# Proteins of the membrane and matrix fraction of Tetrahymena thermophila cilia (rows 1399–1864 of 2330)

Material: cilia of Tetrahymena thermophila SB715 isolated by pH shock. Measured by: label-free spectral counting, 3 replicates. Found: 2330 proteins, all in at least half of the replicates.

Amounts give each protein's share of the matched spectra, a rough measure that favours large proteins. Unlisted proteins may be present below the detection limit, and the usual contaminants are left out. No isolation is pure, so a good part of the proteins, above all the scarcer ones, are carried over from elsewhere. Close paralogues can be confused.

1399. Cell division cycle-like protein, putative" cell division (TTHERM_00059240)  130 ppm
1400. Uncharacterized protein (TTHERM_00522940)  130 ppm
1401. Uncharacterized protein (TTHERM_00933200)  130 ppm
1402. C2 domain protein (TTHERM_00498010)  130 ppm
1403. Pseudouridine synthase and archaeosine transglycosylase domain protein (TTHERM_00052430)  130 ppm
1404. WD domain, G-beta repeat protein (TTHERM_01265040)  130 ppm
1405. Uncharacterized protein (TTHERM_00158380)  130 ppm
1406. MAP kinase kinase 1 interacting protein regulation of TOR signaling (TTHERM_00760540)  130 ppm
1407. HECT domain ubiquitin transferase (TTHERM_00292250)  130 ppm
1408. Scp-like extracellular protein, putative (TTHERM_000439109)  130 ppm
1409. Transmembrane protein, putative (TTHERM_00185490)  130 ppm
1410. Arrestin (TTHERM_01044620)  130 ppm
1411. Uncharacterized protein (TTHERM_000287919)  130 ppm
1412. Plant dual-specificity MAP kinase kinase family domain protein (TTHERM_00856500)  130 ppm
1413. Uncharacterized protein (TTHERM_00525160)  130 ppm
1414. PGrepeat-2  130 ppm
1415. PITH domain protein (TTHERM_00040320)  130 ppm
1416. Uncharacterized protein (TTHERM_00486170)  130 ppm
1417. Phosphodiesterase (EC 3.1.4.-) signal transduction (TTHERM_00125620)  130 ppm
1418. MAATS1  130 ppm
1419. Uncharacterized protein (TTHERM_00340080)  130 ppm
1420. DUF3228  130 ppm
1421. Zinc-binding dehydrogenase family oxidoreductase (TTHERM_00145080)  130 ppm
1422. Uncharacterized protein (TTHERM_01016130)  130 ppm
1423. Multidrug resistance protein-like transporter family ABC domain protein (TTHERM_00685900)  130 ppm
1424. Uncharacterized protein (TTHERM_00059130)  130 ppm
1425. CS domain protein (TTHERM_00046970)  130 ppm
1426. Protein kinase (TTHERM_01039810)  130 ppm
1427. TKT1  130 ppm
1428. Uncharacterized protein (TTHERM_01077010)  130 ppm
1429. Uridine/cytidine kinase (EC 2.7.1.48) UMP salvage (TTHERM_01205370)  130 ppm
1430. Uncharacterized protein (TTHERM_00140960)  130 ppm
1431. Uncharacterized protein (TTHERM_00675650)  130 ppm
1432. RPS20  130 ppm
1433. Uncharacterized protein (TTHERM_00425820)  130 ppm
1434. Uncharacterized protein (TTHERM_00469080)  130 ppm
1435. H(+)-exporting diphosphatase (EC 7.1.3.1) (TTHERM_00735340)  130 ppm
1436. ADP-ribosylation factor(Arf)/Arf-like (Arl) small GTPase family protein (TTHERM_00448910)  130 ppm
1437. ERI2  130 ppm
1438. Pantothenate kinase coenzyme A biosynthetic process (TTHERM_01142820)  130 ppm
1439. GTP3  130 ppm
1440. Plant dual-specificity MAP kinase kinase family domain protein (TTHERM_01001450)  130 ppm
1441. ESCRT-II complex subunit multivesicular body sorting pathway (TTHERM_00532600)  130 ppm
1442. Class I glutamine amidotransferase domain protein glutamine metabolic process (TTHERM_00242040)  130 ppm
1443. Inosine triphosphate pyrophosphatase (TTHERM_00041460)  130 ppm
1444. Diphthamide synthase (EC 6.3.1.14) (Diphthamide synthetase) (Diphthine--ammonia ligase) (TTHERM_00191860)  130 ppm
1445. Lebercilin domain-containing protein (TTHERM_00196470)  130 ppm
1446. START domain protein (TTHERM_00499620)  130 ppm
1447. APB1  130 ppm
1448. Transmembrane amino acid transporter protein (TTHERM_01188330)  130 ppm
1449. C2 domain protein (TTHERM_00239140)  130 ppm
1450. ATG82  130 ppm
1451. GMP-PDE, delta subunit family protein (TTHERM_00780460)  130 ppm
1452. Transmembrane protein, putative (TTHERM_00683220)  130 ppm
1453. Uncharacterized protein (TTHERM_00530200)  130 ppm
1454. DOMON domain protein (TTHERM_00300390)  130 ppm
1455. Casein kinase II alpha subunit (TTHERM_01345800)  130 ppm
1456. Cyclic nucleotide-binding domain protein (TTHERM_00648960)  130 ppm
1457. EF-hand protein (TTHERM_00649109)  130 ppm
1458. Serine/threonine-protein phosphatase (EC 3.1.3.16) (TTHERM_00389659)  130 ppm
1459. Serine/Threonine kinase domain protein (TTHERM_01071490)  130 ppm
1460. Alba protein (TTHERM_00660330)  130 ppm
1461. Transmembrane protein, putative (TTHERM_00209330)  130 ppm
1462. Serine/Threonine kinase domain protein (TTHERM_01309100)  130 ppm
1463. Tim10/DDP family zinc finger protein (TTHERM_000528460)  130 ppm
1464. LMBR1-like motif protein (TTHERM_000499578)  130 ppm
1465. MRNC47  130 ppm
1466. Uncharacterized protein (TTHERM_00666210)  130 ppm
1467. TPA8  130 ppm
1468. DUF7932 domain-containing protein (TTHERM_00947370)  130 ppm
1469. Scd6-like-Sm domain protein (TTHERM_01093510)  130 ppm
1470. DUF667 domain-containing protein (TTHERM_00825110)  130 ppm
1471. Transmembrane protein, putative (TTHERM_00475270)  130 ppm
1472. Kinesin-like protein microtubule-based movement (TTHERM_00420700)  120 ppm
1473. Calcium-binding-like protein (TTHERM_00449460)  120 ppm
1474. Plant dual-specificity MAP kinase kinase family domain protein (TTHERM_00530600)  120 ppm
1475. P-loop containing nucleoside triphosphate hydrolase (TTHERM_00497100)  120 ppm
1476. Uncharacterized protein (TTHERM_01016050)  120 ppm
1477. ATPase ASNA1 homolog (EC 3.6.-.-) (Arsenical pump-driving ATPase homolog) (Arsenite-stimulated ATPase) protein insertion into ER membrane (TTHERM_00471960)  120 ppm
1478. AMP-dependent synthetase/ligase (TTHERM_00695650)  120 ppm
1479. Transmembrane protein, putative (TTHERM_00444450)  120 ppm
1480. Tyrosine phosphatase (TTHERM_00564190)  120 ppm
1481. NUDIX hydrolase (TTHERM_00371000)  120 ppm
1482. MDH4  120 ppm
1483. Hydantoinase/oxoprolinase amine-terminal region protein (TTHERM_00647500)  120 ppm
1484. Glycogen synthase kinase-3 (TTHERM_00579320)  120 ppm
1485. Uncharacterized protein (TTHERM_00028510)  120 ppm
1486. Prenyltransferase and squalene oxidase repeat protein (TTHERM_00770790)  120 ppm
1487. CFAP61  120 ppm
1488. Copine protein (TTHERM_00884600)  120 ppm
1489. Uncharacterized protein (TTHERM_00387060)  120 ppm
1490. Na,H/K antiporter P-type ATPase alpha subunit family protein (TTHERM_00268190)  120 ppm
1491. Lipoprotein, putative (TTHERM_00581490)  120 ppm
1492. Uncharacterized protein (TTHERM_00399360)  120 ppm
1493. RPS29  120 ppm
1494. FUN14 family containing protein (TTHERM_00797910)  120 ppm
1495. PCI-domain protein (TTHERM_00196350)  120 ppm
1496. Adenylate kinase (TTHERM_01001570)  120 ppm
1497. S-phase kinase-associated protein 1A ubiquitin-dependent protein catabolic process (TTHERM_01013330)  120 ppm
1498. Oxysterol-binding protein (TTHERM_01085530)  120 ppm
1499. CTP:phosphoethanolamine cytidylyltransferase (EC 2.7.7.14) phosphatidylethanolamine biosynthetic process (TTHERM_00429910)  120 ppm
1500. Geranylgeranyl transferase type-2 subunit alpha (EC 2.5.1.60) (Geranylgeranyl transferase type II subunit alpha) protein geranylgeranylation (TTHERM_00334510)  120 ppm
1501. Oxysterol-binding protein (TTHERM_00678570)  120 ppm
1502. ADP-ribosylation factor(Arf)/Arf-like (ARL) small GTPase family protein (TTHERM_00577350)  120 ppm
1503. C2 domain protein (TTHERM_00120890)  120 ppm
1504. 60S acidic ribosomal protein translational elongation (TTHERM_01005320)  120 ppm
1505. Uncharacterized protein (TTHERM_00852910)  120 ppm
1506. Amine-terminus containing YjeF-related protein (TTHERM_00149620)  120 ppm
1507. Uncharacterized protein (TTHERM_00390070)  120 ppm
1508. Uncharacterized protein (TTHERM_00245460)  110 ppm
1509. C2 domain protein (TTHERM_00450980)  110 ppm
1510. Leishmanolysin family protein cell adhesion (TTHERM_01009870)  110 ppm
1511. Serine/Threonine kinase domain protein (TTHERM_00703680)  110 ppm
1512. UFM1  110 ppm
1513. GST42  110 ppm
1514. Uncharacterized protein (TTHERM_00037390)  110 ppm
1515. Uncharacterized protein (TTHERM_00187280)  110 ppm
1516. Zinc finger, C2HC5-type family protein" microtubule-based movement (TTHERM_000293429)  110 ppm
1517. Eukaryotic translation initiation factor 3 subunit E (TTHERM_00600709)  110 ppm
1518. Uncharacterized protein (TTHERM_00455090)  110 ppm
1519. ARF GTPase activator positive regulation of GTPase activity (TTHERM_00564250)  110 ppm
1520. Uncharacterized protein (TTHERM_01289060)  110 ppm
1521. Translation elongation factor Tu protein (TTHERM_00586740)  110 ppm
1522. Uncharacterized protein (TTHERM_00985020)  110 ppm
1523. Uncharacterized protein (TTHERM_00245540)  110 ppm
1524. Ubiquitin-conjugating enzyme (TTHERM_00565650)  110 ppm
1525. Transmembrane protein, putative (TTHERM_00655720)  110 ppm
1526. DYH10  110 ppm
1527. Divergent CRAL/TRIO domain protein (TTHERM_000188369)  110 ppm
1528. Transmembrane protein, putative (TTHERM_00713350)  110 ppm
1529. Uncharacterized protein (TTHERM_00283650)  110 ppm
1530. EF-hand domain-containing protein (TTHERM_00492390)  110 ppm
1531. Cullin family protein ubiquitin-dependent protein catabolic process (TTHERM_00083300)  110 ppm
1532. RSP3  110 ppm
1533. DUF866 family protein (TTHERM_00997790)  110 ppm
1534. Ubiquitin elongating factor core protein ubiquitin-dependent protein catabolic process (TTHERM_00249870)  110 ppm
1535. Cytidine aminohydrolase (EC 3.5.4.5) (TTHERM_00389850)  110 ppm
1536. Calpain family cysteine protease (TTHERM_00885870)  110 ppm
1537. Transmembrane protein, putative (TTHERM_00600090)  110 ppm
1538. Oxalate/formate antiporter family transporter (TTHERM_01284740)  110 ppm
1539. Transmembrane protein (TTHERM_00442200)  110 ppm
1540. TCT1A  110 ppm
1541. SSS1  110 ppm
1542. SPAG16  110 ppm
1543. DUF4586  110 ppm
1544. Tetratricopeptide repeat protein (TTHERM_00421140)  110 ppm
1545. Transmembrane protein, putative (TTHERM_00313600)  110 ppm
1546. PPI1  110 ppm
1547. Transmembrane protein, putative (TTHERM_00529760)  110 ppm
1548. RAB39  110 ppm
1549. Kinase domain protein (TTHERM_01119420)  110 ppm
1550. Phosphorylase kinase (EC 2.7.11.19) glycogen biosynthetic process (TTHERM_00622930)  110 ppm
1551. Transmembrane protein, putative (TTHERM_00753570)  110 ppm
1552. AAA_lid_8 domain-containing protein (TTHERM_00678470)  110 ppm
1553. Thioredoxin-dependent peroxide reductase (TTHERM_00295170)  110 ppm
1554. PSMA3  110 ppm
1555. DNPH1  110 ppm
1556. RPE1  110 ppm
1557. c-Myc-binding protein, putative (TTHERM_000121009)  110 ppm
1558. Uncharacterized protein (TTHERM_00727680)  110 ppm
1559. Uncharacterized protein (TTHERM_00713270)  110 ppm
1560. PPPDE peptidase domain protein (TTHERM_00753340)  110 ppm
1561. APRT1  110 ppm
1562. Late endosomal/lysosomal adaptor and MAPK and MTOR activator 5 negative regulation of cysteine-type endopeptidase activity involved in apoptotic process (TTHERM_00624300)  110 ppm
1563. Calcineurin Ca2+binding regulatory subunit CnaB (TTHERM_00145890)  110 ppm
1564. XYPPX repeat protein (TTHERM_00339890)  110 ppm
1565. PPI22  110 ppm
1566. MAK1  110 ppm
1567. Uncharacterized protein (TTHERM_000334620)  110 ppm
1568. Aldo/keto reductase family oxidoreductase potassium ion transport (TTHERM_00300640)  100 ppm
1569. PH-GRAM-WBP2 domain protein, putative (TTHERM_00502170)  100 ppm
1570. CDC14�  100 ppm
1571. SIMPL-2  100 ppm
1572. PSMD1  100 ppm
1573. Bacterial stress protein (TTHERM_00274550)  100 ppm
1574. Uncharacterized protein (TTHERM_00616060)  100 ppm
1575. Uncharacterized protein (TTHERM_00439280)  100 ppm
1576. MRNC41  100 ppm
1577. Uncharacterized protein (TTHERM_00499640)  100 ppm
1578. Dpy-30 motif protein (TTHERM_000526679)  100 ppm
1579. ADP/ATP translocase (ADP,ATP carrier protein)" mitochondrial ADP transmembrane transport (TTHERM_00363210)  100 ppm
1580. AAA domain protein NAD biosynthesis via nicotinamide riboside salvage pathway (TTHERM_00402110)  100 ppm
1581. Cyclic nucleotide-binding domain protein (TTHERM_00522060)  100 ppm
1582. Uncharacterized protein (TTHERM_00584690)  100 ppm
1583. Uncharacterized protein (TTHERM_00145490)  100 ppm
1584. Transmembrane protein (TTHERM_01150420)  100 ppm
1585. YeeE/YedE family protein (TTHERM_00695860)  100 ppm
1586. RAB11D  100 ppm
1587. Uncharacterized protein (TTHERM_00338080)  100 ppm
1588. RPL24  100 ppm
1589. LITAF-like zinc ribbon domain protein (TTHERM_00857980)  100 ppm
1590. Ribose/galactose isomerase carbohydrate metabolic process (TTHERM_000664068)  100 ppm
1591. CEN1  100 ppm
1592. Cyclic nucleotide-binding domain protein (TTHERM_00540420)  100 ppm
1593. PSMA6  100 ppm
1594. Uncharacterized protein (TTHERM_00471850)  100 ppm
1595. ODAD3-2  100 ppm
1596. Methylmalonate-semialdehyde dehydrogenase (CoA acylating) (EC 1.2.1.27) (TTHERM_00299840)  100 ppm
1597. Chaperone DnaJ (TTHERM_00426310)  100 ppm
1598. Guanylate kinase (EC 2.7.4.8) (TTHERM_00781030)  100 ppm
1599. SURF1-like protein (TTHERM_00338280)  100 ppm
1600. Dynein light chain microtubule-based process (TTHERM_000756449)  100 ppm
1601. WD domain, G-beta repeat protein (TTHERM_00680620)  100 ppm
1602. Protein kinase domain-containing protein (TTHERM_00429840)  100 ppm
1603. Short chain dehydrogenase reductase family protein, putative (TTHERM_00016060)  100 ppm
1604. ARF GTPase activator positive regulation of GTPase activity (TTHERM_00158190)  100 ppm
1605. Uncharacterized protein (TTHERM_00448720)  100 ppm
1606. Uncharacterized protein (TTHERM_00388510)  100 ppm
1607. VPS26  100 ppm
1608. Uncharacterized protein (TTHERM_00078910)  100 ppm
1609. PSMA4  100 ppm
1610. 3',5'-cyclic-nucleotide phosphodiesterase" signal transduction (TTHERM_00069320)  100 ppm
1611. Uncharacterized protein (TTHERM_00773720)  100 ppm
1612. CDC5�  100 ppm
1613. Alpha/beta hydrolase (TTHERM_00145440)  100 ppm
1614. Peroxisomal biogenesis factor 11 peroxisome fission (TTHERM_00522160)  100 ppm
1615. SPRY domain protein (TTHERM_00766450)  100 ppm
1616. Oxygen-in-dependent coproporphyrinogen III family protein, putative (TTHERM_00388370)  100 ppm
1617. Kinase domain protein (TTHERM_01092490)  100 ppm
1618. Kinase domain protein (TTHERM_00191680)  93 ppm
1619. ARP4  93 ppm
1620. Uncharacterized protein (TTHERM_00529900)  92 ppm
1621. Transmembrane protein, putative (TTHERM_00492870)  92 ppm
1622. Transcription factor apfi protein, putative (TTHERM_00136440)  92 ppm
1623. Zinc finger protein (TTHERM_00636980)  92 ppm
1624. Kelch motif protein (TTHERM_00069360)  92 ppm
1625. Cilia- and flagella-associated protein 57 C (CFAP57C)  92 ppm
1626. Haloacid dehalogenase-like hydrolase family protein (TTHERM_00455490)  92 ppm
1627. MXR1  92 ppm
1628. Prolyl oligopeptidase family protein (TTHERM_00856550)  92 ppm
1629. Uncharacterized protein (TTHERM_00426240)  92 ppm
1630. CHCH domain protein (TTHERM_00161200)  92 ppm
1631. CNPL1  92 ppm
1632. HMB1  92 ppm
1633. Uncharacterized protein (TTHERM_00194400)  92 ppm
1634. LRRC48 protein (TTHERM_00316370)  92 ppm
1635. Cyclic nucleotide-binding domain protein (TTHERM_01194630)  92 ppm
1636. Oxysterol-binding protein (TTHERM_00919580)  92 ppm
1637. DPY30-2  92 ppm
1638. Non-specific serine/threonine protein kinase (EC 2.7.11.1) (TTHERM_00188930)  92 ppm
1639. NLI interacting factor-like phosphatase (TTHERM_00351169)  92 ppm
1640. Uncharacterized protein (TTHERM_00470720)  92 ppm
1641. Uncharacterized protein (TTHERM_00101470)  92 ppm
1642. Saccharopine dehydrogenase (TTHERM_000218829)  92 ppm
1643. Uncharacterized protein (TTHERM_00666670)  92 ppm
1644. EF hand protein (TTHERM_00624710)  92 ppm
1645. Uncharacterized protein (TTHERM_00248400)  92 ppm
1646. ABC transporter C family protein (TTHERM_00785880)  92 ppm
1647. CFAP47-1  92 ppm
1648. Lysine-ketoglutarate reductase saccharopine dehydrogenase enzyme, putative (TTHERM_00149450)  92 ppm
1649. Arrestin (TTHERM_00197850)  92 ppm
1650. Chromosome condensation regulator repeat protein (TTHERM_00136090)  92 ppm
1651. Ubiquitin-like domain-containing protein (TTHERM_00578890)  92 ppm
1652. Carboxypeptidase (EC 3.4.16.-) (TTHERM_00448930)  92 ppm
1653. Kinase domain protein (TTHERM_00578720)  92 ppm
1654. Transport system kinase (TTHERM_00938790)  92 ppm
1655. Uncharacterized protein (TTHERM_00013760)  92 ppm
1656. Flavin containing family amine oxidase (TTHERM_00473050)  92 ppm
1657. Uncharacterized protein (TTHERM_00105410)  92 ppm
1658. YPT31�  92 ppm
1659. Tetratricopeptide repeat protein (TTHERM_00312610)  92 ppm
1660. Ubiquitin-activating enzyme E1, putative" protein ubiquitination (TTHERM_00125358)  92 ppm
1661. EF hand protein (TTHERM_00492840)  92 ppm
1662. Uncharacterized protein (TTHERM_00335640)  92 ppm
1663. Cell surface immobilization antigen SerH6, putative (TTHERM_00329900)  92 ppm
1664. Transmembrane protein, putative (TTHERM_00586720)  92 ppm
1665. Ubiquitin-conjugating enzyme (TTHERM_00550720)  92 ppm
1666. Uncharacterized protein (TTHERM_00772010)  92 ppm
1667. Transmembrane protein, putative (TTHERM_00218930)  92 ppm
1668. Serine/threonine-protein phosphatase 2A activator (EC 5.2.1.8) (Phosphotyrosyl phosphatase activator) (TTHERM_00118630)  92 ppm
1669. Tyrosine/nicotianamine aminotransferase biosynthetic process (TTHERM_00046180)  92 ppm
1670. Domain found in IF2B/IF5 protein (TTHERM_00780700)  92 ppm
1671. MRNC36  92 ppm
1672. Aldo/keto reductase family oxidoreductase potassium ion transport (TTHERM_00300630)  92 ppm
1673. IMA1  92 ppm
1674. Importin N-terminal domain-containing protein intracellular protein transport (TTHERM_00579319)  92 ppm
1675. Phospholipase carboxylesterase family protein (TTHERM_00616650)  92 ppm
1676. Copper homeostasis protein cutC homolog copper ion homeostasis (TTHERM_00355520)  92 ppm
1677. Amidohydrolase (TTHERM_00138400)  92 ppm
1678. Uncharacterized protein (TTHERM_00219280)  84 ppm
1679. Serine/Threonine kinase domain protein (TTHERM_00353490)  84 ppm
1680. Uncharacterized protein (TTHERM_00038810)  84 ppm
1681. 1,4-alpha-glucan branching enzyme (EC 2.4.1.18)" glycogen biosynthetic process (TTHERM_00666570)  84 ppm
1682. Dpy-30 motif protein (TTHERM_00011880)  84 ppm
1683. Roadblock/LC7 domain protein (TTHERM_01326820)  84 ppm
1684. LBE1  84 ppm
1685. SOR1  84 ppm
1686. Ubiquinol-cytochrome C reductase hinge protein (TTHERM_00194690)  84 ppm
1687. Ser/thr phosphatase family protein (TTHERM_01310150)  84 ppm
1688. RAB21A  84 ppm
1689. Transmembrane protein, putative (TTHERM_00823660)  84 ppm
1690. RAB17A  84 ppm
1691. EPN3  84 ppm
1692. NOPP52  84 ppm
1693. GNAT family acetyltransferase (TTHERM_00313340)  84 ppm
1694. Uncharacterized protein (TTHERM_00571670)  84 ppm
1695. Serine/Threonine kinase domain protein (TTHERM_00191420)  84 ppm
1696. Phosphatidylinositol 3-kinase phosphatidylinositol-mediated signaling (TTHERM_00554370)  84 ppm
1697. Uncharacterized protein (TTHERM_00885770)  84 ppm
1698. START-2 domain protein (TTHERM_00066990)  84 ppm
1699. Uncharacterized protein (TTHERM_00649410)  84 ppm
1700. ASH domain-containing protein (TTHERM_00530270)  84 ppm
1701. Protein YIPF vesicle-mediated transport (TTHERM_01001540)  84 ppm
1702. Class V aminotransferase (TTHERM_01169360)  84 ppm
1703. Uncharacterized protein (TTHERM_00529510)  84 ppm
1704. C3H1-type domain-containing protein (TTHERM_000050608)  84 ppm
1705. PPI2  84 ppm
1706. LC10  84 ppm
1707. Pyruvate dehydrogenase E1 component subunit beta (EC 1.2.4.1) acetyl-CoA biosynthetic process from pyruvate (TTHERM_000784559)  84 ppm
1708. Uncharacterized protein (TTHERM_00433410)  84 ppm
1709. Transmembrane amino acid transporter protein (TTHERM_00326770)  84 ppm
1710. Transmembrane protein (TTHERM_00898310)  84 ppm
1711. AN1-like zinc finger protein (TTHERM_00649470)  84 ppm
1712. Transmembrane amino acid transporter protein (TTHERM_01188340)  84 ppm
1713. Transmembrane protein, putative (TTHERM_00030340)  84 ppm
1714. Eukaryotic translation initiation factor 4E (TTHERM_00392660)  84 ppm
1715. Eukaryotic translation initiation factor 3 subunit L (eIF3l) formation of cytoplasmic translation initiation complex (TTHERM_00668060)  84 ppm
1716. Protein kinase domain-containing protein (TTHERM_000439359)  84 ppm
1717. Macro domain protein (TTHERM_00121030)  84 ppm
1718. Transmembrane protein, putative (TTHERM_01093580)  84 ppm
1719. Protein-serine/threonine phosphatase (EC 3.1.3.16) (TTHERM_01125140)  84 ppm
1720. Superoxide dismutase (EC 1.15.1.1) (TTHERM_00357080)  84 ppm
1721. Kelch motif protein (TTHERM_01108510)  84 ppm
1722. Insulysin, insulin-degrading enzyme (TTHERM_00300360)  84 ppm
1723. UBX domain protein (TTHERM_000703409)  84 ppm
1724. Transmembrane protein, putative (TTHERM_00530650)  84 ppm
1725. Uncharacterized protein (TTHERM_00585240)  84 ppm
1726. PSMB6  84 ppm
1727. Thioredoxin family protein (TTHERM_00289220)  84 ppm
1728. Uncharacterized protein (TTHERM_00148940)  84 ppm
1729. WD domain, G-beta repeat protein (TTHERM_00780980)  84 ppm
1730. Uncharacterized protein (TTHERM_00220780)  84 ppm
1731. Phospholipid scramblase (TTHERM_00822120)  84 ppm
1732. Uncharacterized protein (TTHERM_00532150)  84 ppm
1733. CFAP54  84 ppm
1734. Uncharacterized protein (TTHERM_00043950)  76 ppm
1735. Dpy-30 motif protein (TTHERM_00158390)  76 ppm
1736. STOP protein (TTHERM_00529730)  76 ppm
1737. RPN10  76 ppm
1738. Cyclin-dependent kinase-like Serine/Threonine kinase family protein (TTHERM_00420220)  76 ppm
1739. ARPC4  76 ppm
1740. RPT2  76 ppm
1741. UBA4  76 ppm
1742. S-phase kinase-associated protein, putative (TTHERM_00532190)  76 ppm
1743. Uncharacterized protein (TTHERM_00392910)  76 ppm
1744. EF hand protein, putative (TTHERM_00683370)  76 ppm
1745. WD domain, G-beta repeat protein (TTHERM_00433480)  76 ppm
1746. Uncharacterized protein (TTHERM_00463230)  76 ppm
1747. Transmembrane protein, putative (TTHERM_00373770)  76 ppm
1748. CDK4  75 ppm
1749. Uncharacterized protein (TTHERM_00673440)  75 ppm
1750. Transmembrane protein, putative (TTHERM_00456790)  75 ppm
1751. Protein YIPF (TTHERM_01123830)  75 ppm
1752. Uncharacterized protein (TTHERM_00192060)  75 ppm
1753. Transmembrane protein (TTHERM_00112700)  75 ppm
1754. MFS transporter (TTHERM_000161029)  75 ppm
1755. EIF6  75 ppm
1756. FAM183  75 ppm
1757. Uncharacterized protein (TTHERM_00035290)  75 ppm
1758. NADH-ubiquinone oxidoreductase 1, chain, putative (TTHERM_00294640)  75 ppm
1759. Acyl carrier protein, putative (TTHERM_00927010)  75 ppm
1760. Transmembrane protein, putative (TTHERM_000355719)  75 ppm
1761. Uncharacterized protein (TTHERM_00794410)  75 ppm
1762. CTH40  75 ppm
1763. ODAP  75 ppm
1764. Transmembrane protein (TTHERM_000383509)  75 ppm
1765. Tetratricopeptide repeat protein (TTHERM_00700910)  75 ppm
1766. PLK3  75 ppm
1767. EF-hand domain-containing protein (TTHERM_00569460)  75 ppm
1768. Sperm-tail PG-rich repeat protein (TTHERM_00043800)  75 ppm
1769. PSMC2  75 ppm
1770. Phosphorylase family protein L-methionine salvage from methylthioadenosine (TTHERM_00085560)  75 ppm
1771. SBP1  75 ppm
1772. Pyruvate dehydrogenase E1 component subunit beta (EC 1.2.4.1) acetyl-CoA biosynthetic process from pyruvate (TTHERM_00979780)  75 ppm
1773. Protein phosphatase 2C containing protein (TTHERM_01004940)  75 ppm
1774. Kinesin motor domain protein (TTHERM_00890140)  75 ppm
1775. Ser/thr phosphatase family protein (TTHERM_00415730)  75 ppm
1776. Uncharacterized protein (TTHERM_00568030)  75 ppm
1777. Uncharacterized protein (TTHERM_00561300)  75 ppm
1778. Transmembrane protein, putative (TTHERM_00825730)  75 ppm
1779. Transmembrane protein (TTHERM_00812980)  75 ppm
1780. RRM29  75 ppm
1781. TPA5  75 ppm
1782. Cilia- and flagella-associated protein 337 A (CFAP337A)  75 ppm
1783. Uncharacterized protein (TTHERM_00636870)  75 ppm
1784. TAP42 protein regulation of signal transduction (TTHERM_00666360)  67 ppm
1785. Superoxide dismutase (TTHERM_00313620)  67 ppm
1786. Ubiquitin carboxyl-terminal hydrolase (EC 3.4.19.12) ubiquitin-dependent protein catabolic process (TTHERM_00823800)  67 ppm
1787. Serine/Threonine kinase domain protein (TTHERM_00461790)  67 ppm
1788. Amidinotransferase (TTHERM_01029920)  67 ppm
1789. NTP4  67 ppm
1790. COQ5  67 ppm
1791. TRM112  67 ppm
1792. Uncharacterized protein (TTHERM_00283230)  67 ppm
1793. Serine/Threonine kinase domain protein (TTHERM_00670660)  67 ppm
1794. Ribose 5-phosphate isomerase B carbohydrate metabolic process (TTHERM_00411870)  67 ppm
1795. Transmembrane protein 231 (TTHERM_00452020)  67 ppm
1796. Uncharacterized protein (TTHERM_00535210)  67 ppm
1797. Uncharacterized protein (TTHERM_00314960)  67 ppm
1798. Rieske iron-sulfur protein, ubiquinol-cytochrome C reductase iron-sulfur subunit (TTHERM_00295080)  67 ppm
1799. Diacylglycerol kinase (TTHERM_00459289)  67 ppm
1800. Tetratricopeptide repeat protein (TTHERM_00304340)  67 ppm
1801. Uncharacterized protein (TTHERM_00221060)  67 ppm
1802. NRK2  67 ppm
1803. Adenosine/AMP deaminase (TTHERM_00445940)  67 ppm
1804. Uncharacterized protein (TTHERM_00729070)  67 ppm
1805. TCTE1  67 ppm
1806. Importin-beta amine-terminal domain protein intracellular protein transport (TTHERM_00770760)  67 ppm
1807. Uncharacterized protein (TTHERM_000703379)  67 ppm
1808. RAB11F  67 ppm
1809. MRNO09  67 ppm
1810. LSDAT_prok domain-containing protein (TTHERM_000655759)  67 ppm
1811. Uncharacterized protein (TTHERM_00295780)  67 ppm
1812. AN1-type zinc finger protein (TTHERM_01129730)  67 ppm
1813. WD-repeat phosphoinositide-interacting protein (TTHERM_00577340)  67 ppm
1814. CCDC2A/B  67 ppm
1815. NRK31  67 ppm
1816. Kinesin-like protein microtubule-based movement (TTHERM_00794640)  67 ppm
1817. PSMB5  67 ppm
1818. Zinc finger C-x8-C-x5-C-x3-H type protein (TTHERM_00534010)  67 ppm
1819. PSMB3  67 ppm
1820. ODF3L-2  67 ppm
1821. Transmembrane protein, putative (TTHERM_00192040)  67 ppm
1822. Uncharacterized protein (TTHERM_00827160)  67 ppm
1823. Cation channel family protein cyclic nucleotide biosynthetic process (TTHERM_00279900)  67 ppm
1824. WD domain, G-beta repeat protein (TTHERM_00439260)  67 ppm
1825. Uncharacterized protein (TTHERM_00641250)  67 ppm
1826. ATG8  67 ppm
1827. Uncharacterized protein (TTHERM_00086730)  67 ppm
1828. Cyclin-dependent kinase-like Serine/Threonine kinase family protein (TTHERM_00450990)  67 ppm
1829. Serine/Threonine kinase domain protein (TTHERM_00647300)  67 ppm
1830. Transmembrane protein (TTHERM_00600370)  67 ppm
1831. Uncharacterized protein (TTHERM_00125210)  67 ppm
1832. Uncharacterized protein (TTHERM_00894420)  67 ppm
1833. Deoxyribonuclease TATDN1-like protein (TTHERM_00475319)  67 ppm
1834. UPF0029 domain-containing protein (TTHERM_00292000)  67 ppm
1835. PUB domain protein (TTHERM_00577400)  67 ppm
1836. Uncharacterized protein (TTHERM_00442600)  67 ppm
1837. Uncharacterized protein (TTHERM_00471520)  67 ppm
1838. HSP90  67 ppm
1839. MRNC38  67 ppm
1840. XIAP-associated factor 1 (TTHERM_00389860)  67 ppm
1841. Uncharacterized protein (TTHERM_000476849)  67 ppm
1842. Transmembrane protein, putative (TTHERM_00490930)  67 ppm
1843. Calcium-dependent kinase (TTHERM_00534050)  67 ppm, found in 2 of 3
1844. WD domain, G-beta repeat protein (TTHERM_00320260)  67 ppm
1845. Alpha/beta superfamily hydrolase (TTHERM_00328679)  59 ppm, found in 2 of 3
1846. Calpain family cysteine protease (TTHERM_00259450)  59 ppm
1847. EIF3B  59 ppm
1848. CYC23  59 ppm
1849. Serine/Threonine kinase domain protein (TTHERM_01251240)  59 ppm
1850. Plant dual-specificity MAP kinase kinase family domain protein (TTHERM_00051780)  59 ppm
1851. Transport system kinase (TTHERM_00703450)  59 ppm
1852. NAD-dependent epimerase/dehydratase family protein (TTHERM_00557760)  59 ppm
1853. PSMD9  59 ppm
1854. Selenocysteine lyase family protein (TTHERM_00170170)  59 ppm
1855. C2 domain protein (TTHERM_00388420)  59 ppm
1856. WD40 domain protein (TTHERM_00049200)  59 ppm
1857. AMP-dependent synthetase/ligase (TTHERM_00237560)  59 ppm
1858. Uncharacterized protein (TTHERM_00780650)  59 ppm
1859. RAB5C  59 ppm
1860. Amine-terminal domain cyclin, putative (TTHERM_000194439)  59 ppm
1861. Palmitoyltransferase (EC 2.3.1.225) (TTHERM_00455360)  59 ppm
1862. Calpain family cysteine protease (TTHERM_00931970)  59 ppm
1863. DJR1  59 ppm
1864. Uncharacterized protein (TTHERM_00146220)  59 ppm